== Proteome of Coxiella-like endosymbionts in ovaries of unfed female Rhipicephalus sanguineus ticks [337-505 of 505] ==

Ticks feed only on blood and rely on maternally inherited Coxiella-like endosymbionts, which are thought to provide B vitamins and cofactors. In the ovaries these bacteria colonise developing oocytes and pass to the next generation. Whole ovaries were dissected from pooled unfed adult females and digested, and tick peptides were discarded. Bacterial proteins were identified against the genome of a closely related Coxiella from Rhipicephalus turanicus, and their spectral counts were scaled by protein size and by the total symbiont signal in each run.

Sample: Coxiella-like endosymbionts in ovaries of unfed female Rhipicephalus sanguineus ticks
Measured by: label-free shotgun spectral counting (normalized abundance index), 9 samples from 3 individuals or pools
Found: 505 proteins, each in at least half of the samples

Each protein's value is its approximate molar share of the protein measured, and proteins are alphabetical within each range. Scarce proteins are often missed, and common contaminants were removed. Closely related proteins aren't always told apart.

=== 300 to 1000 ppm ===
Gene name	Protein
acnA	Aconitate hydratase 1
addB	ATP-dependent nuclease subunit B
ahcY	Adenosylhomocysteinase
alr	Alanine racemase
argS	Arginine--tRNA ligase
aroE	Shikimate dehydrogenase
asd	Aspartate-semialdehyde dehydrogenase
asnB1	Asparagine synthetase
aspS	Aspartate--tRNA ligase
atpB	ATP synthase F0, A subunit
CleRT_00990	Lysine 2,3-aminomutase
CleRT_01390	Amino acid permease
CleRT_02260	Peptidoglycan-specific endopeptidase, M23 family
CleRT_02340	Uncharacterized protein
CleRT_03080	Prolyl oligopeptidase family protein
CleRT_03100	Rhodanese-related sulfurtransferase
CleRT_04580	Glycosyl transferases group 1 domain protein
CleRT_04640	sugar ABC transporter ATP-binding protein
CleRT_04830	Deoxyhypusine synthase-like protein
CleRT_05340	Para-aminobenzoate synthase, subunit I
CleRT_07240	DNase, TatD family
CleRT_07740	Rare lipoprotein B
CleRT_07820	Amino acid permease
CleRT_07940	putative cytosolic protein
CleRT_08100	ATP-dependent nuclease subunit A
CleRT_08780	Hypoxanthine-guanine phosphoribosyltransferase
CleRT_10430	Tetratricopeptide repeat family protein
CleRT_10780	Nucleotide-sugar aminotransferase
CleRT_10970	Multidrug resistance protein A
CleRT_11370	FeS assembly protein SufB
CleRT_11550	Putative DNA-binding protein
CleRT_11730	Pyrophosphate--fructose 6-phosphate 1-phosphotransferase
CleRT_11890	Outer membrane lipoprotein
CleRT_11910	Oligoketide cyclase/lipid transport protein
CleRT_14840	Type I secretion outer membrane protein
CleRT_15020	Non-canonical purine NTP pyrophosphatase
CleRT_15490	Uncharacterized protein
CleRT_15930	Putative Holliday junction resolvase
cptA	Carboxy-terminal processing protease
cyoA	Cytochrome O ubiquinol oxidase subunit II
cysQ	3'(2'),5'-bisphosphate nucleotidase
dapA	Dihydrodipicolinate synthase
ddl	D-alanine--D-alanine ligase
dedE	Colicin V production protein
def1	Peptide deformylase
deoC	Deoxyribose-phosphate aldolase
dnaB	Replicative DNA helicase
dnaG	DNA primase
engA	
fabD	Malonyl CoA-acyl carrier protein transacylase
fabG	3-oxoacyl-
folD	Bifunctional protein FolD
ftsY	Signal recognition particle receptor FtsY
galU	UTP--glucose-1-phosphate uridylyltransferase
glyA	Serine hydroxymethyltransferase
glyQ	Glycine--tRNA ligase alpha subunit
glyS	Glycine--tRNA ligase beta subunit
gshB	Glutathione synthetase
hisS	Histidine--tRNA ligase
ileS	Isoleucine--tRNA ligase
kdsD	Arabinose 5-phosphate isomerase
leuA	Hydroxymethylglutaryl-CoA lyase
lipA	Lipoyl synthase
lipB	Octanoyltransferase
lon	Lon protease
miaB	(Dimethylallyl)adenosine tRNA methylthiotransferase MiaB
msbA	Phospholipid-lipopolysaccharide ABC transporter
mtaD	5-methylthioadenosine/S-adenosylhomocysteine deaminase
murA	UDP-N-acetylglucosamine 1-carboxyvinyltransferase
murF	UDP-N-acetylmuramoyl-tripeptide--D-alanyl-D-alanine ligase
nth	Endonuclease III
nuoB	NADH-quinone oxidoreductase subunit B
nusB	N utilization substance protein B
orn	Oligoribonuclease
parA	Chromosome partitioning protein
parB	Chromosome partitioning protein
parC	DNA topoisomerase IV, A subunit
pcnB	Poly(A) polymerase
pdxA	4-hydroxythreonine-4-phosphate dehydrogenase
pheS	Phenylalanine--tRNA ligase alpha subunit
plsX	Phosphate acyltransferase
pmbA	PmbA protein
prfC	Peptide chain release factor 3
pyrB	Aspartate carbamoyltransferase
pyrF	Orotidine 5'-phosphate decarboxylase
recJ	Single-stranded-DNA-specific exonuclease
recR	Recombination protein RecR
rplM	50S ribosomal protein L13
rpmB	50S ribosomal protein L28
rpmG	LSU ribosomal protein L33P
secY	Protein translocase subunit SecY
sufS	Cysteine desulfurase
tdh	L-threonine 3-dehydrogenase
thiL	Thiamine-monophosphate kinase
tig	Trigger factor
tkt	Transketolase
tolA	Protein TolA
tppB	Di-/tripeptide transporter
trmE	tRNA modification GTPase MnmE
ubiE	Ubiquinone/menaquinone biosynthesis methyltransferase ubiE
uvrA	UvrABC system protein A
uvrD	DNA helicase II
ychF	GTP-binding protein, probable translation factor

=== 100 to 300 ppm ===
Gene name	Protein
aroC	Chorismate synthase
CleRT_00660	putative cytosolic protein
CleRT_01380	Acyl-CoA hydrolase
CleRT_02190	ATP-binding protein
CleRT_03350	Transporter, MFS superfamily
CleRT_03540	Uncharacterized protein
CleRT_04500	Riboflavin transporter
CleRT_04840	Agmatinase
CleRT_07560	Protease ecfE
CleRT_07870	Ferredoxin
CleRT_08870	N-acetylmuramoyl-L-alanine amidase
CleRT_10320	putative exported membrane associated protein
CleRT_10660	UDP-N-acetylglucosamine 4-epimerase
CleRT_10760	Asparagine synthetase
CleRT_10850	putative membrane spanning protein
CleRT_10890	Acriflavin resistance plasma membrane protein
CleRT_11330	FeS assembly protein, contains SufU and SufA
CleRT_11690	Phosphatase
CleRT_13060	Phosphomannomutase
CleRT_13190	hypothetical protein
CleRT_13210	Pyridine nucleotide-disulfide oxidoreductase
CleRT_13880	Outer membrane protein, OMP85 family protein
CleRT_13890	putative outer membrane protein
CleRT_14750	Xaa-Pro aminopeptidase
CleRT_15920	UPF0301 domain protein
coaA	Pantothenate kinase
com1	Outer membrane protein
dnaE	DNA polymerase III alpha subunit
folC	Folylpolyglutamate synthase
gidA	tRNA uridine 5-carboxymethylaminomethyl modification enzyme MnmG
glmM	Phosphoglucosamine mutase
glmS	Glutamine--fructose-6-phosphate aminotransferase
glmU	Bifunctional protein GlmU
gpmI	2,3-bisphosphoglycerate-independent phosphoglycerate mutase
holA	DNA polymerase III, delta subunit
kdtA	3-deoxy-D-manno-octulosonic-acid transferase
mutS	DNA mismatch repair protein MutS
nifS	Cysteine desulfurase
nuoL	NADH-quinone oxidoreductase subunit L
ostA	LPS-assembly protein LptD
prfA	Peptide chain release factor 1
priA	Primosomal protein N
psd	Phosphatidylserine decarboxylase proenzyme
ptsP	Phosphoenolpyruvate-protein phosphotransferase
pyrG	CTP synthase
rimM	Ribosome maturation factor RimM
rlmB	23S rRNA (guanosine-2'-O-)-methyltransferase RlmB
rosB	Potassium/proton antiporter
rsmH	Ribosomal RNA small subunit methyltransferase H
secD	Protein translocase subunit SecD
smc	Chromosome partition protein Smc
spoT	GTP pyrophosphokinase
sufD	FeS assembly protein SufD
surE	5'-nucleotidase SurE
topA	DNA topoisomerase
tpiA	Triosephosphate isomerase
trmU	tRNA-specific 2-thiouridylase MnmA
ubiB	putative ubiquinone biosynthesis protein UbiB
ugd	UDP-glucose 6-dehydrogenase
visC	2-polyprenyl-6-methoxyphenol hydroxylase

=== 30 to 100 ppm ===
Gene name	Description
CleRT_07910	Pyridine nucleotide-disulfide oxidoreductase family protein
CleRT_12610	Phosphate transporter
holB	DNA polymerase III, delta' subunit
miaA	tRNA dimethylallyltransferase
tilS	tRNA(Ile)-lysidine synthase
uvrC	UvrABC system protein C